DNA topoisomerase I (TOP1), Equus caballus

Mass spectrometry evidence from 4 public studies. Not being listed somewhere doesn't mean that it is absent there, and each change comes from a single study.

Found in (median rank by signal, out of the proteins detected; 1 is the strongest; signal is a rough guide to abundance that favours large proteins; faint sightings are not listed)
• endometrium — #400 of 2000 (1 study)
• articular cartilage — #660 of 3000 (1 study)
• superficial digital flexor tendon — #2500 of 4600 (1 study)
• myofibroblasts — #2300 of 3200 (1 study)